# Cecal polar metabolites in 129S1 versus C57BL/6J mice on a high-fat diet

This comparison sets the cecal contents of male 129S1 mice, which resist diet-induced obesity, against those of obesity-prone C57BL/6J mice. Both strains came from the same vendor and were fed a 60% fat diet for twelve weeks. The cecum is the main fermentation chamber of the mouse gut, so its contents reflect both the host and the resident bacteria. Polar metabolites were measured by hydrophilic-interaction liquid chromatography and mass spectrometry in negative ion mode.

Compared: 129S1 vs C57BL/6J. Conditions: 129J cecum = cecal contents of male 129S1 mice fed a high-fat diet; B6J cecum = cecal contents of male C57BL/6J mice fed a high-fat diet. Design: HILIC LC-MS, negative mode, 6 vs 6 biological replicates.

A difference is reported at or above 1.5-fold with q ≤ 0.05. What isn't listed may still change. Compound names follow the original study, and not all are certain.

Of 38 compounds tested, 5 were higher and 1 lower in “129J cecum” than in “B6J cecum”.

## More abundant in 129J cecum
metabolite,fold_change,consistent_replicates,q
2-Oxoglutaric acid,5.5x,5/6,0.02
Sebacic acid,4.1x,6/6,0.003
Sorbitol,3.6x,6/6,0.002
Suberic acid,2.7x,6/6,0.03
Ethyl glucuronide,1.7x,6/6,0.04

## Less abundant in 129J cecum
name,fold_change,consistent_replicates,q
Succinic acid,2.3x,6/6,0.01

In 129S1 contents, 2-oxoglutarate is higher, as are the medium-chain dicarboxylic acids sebacate and suberate, while succinate is lower. Differences between strains here combine host genotype with the gut microbiota each strain carries.